Srm – Spermidine synthase, Mesocricetus auratus

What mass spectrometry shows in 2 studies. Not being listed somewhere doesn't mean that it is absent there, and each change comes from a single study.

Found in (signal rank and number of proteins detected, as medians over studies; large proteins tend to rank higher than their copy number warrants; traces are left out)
- BHK-21 cells | #1600 of 7000 (1 study)
- inferior colliculus | #2000 of 5000 (1 study)

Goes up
- 4 °C cold exposure vs 37 °C — hamster BHK-21 fibroblast cells — 1.3-fold (n=4)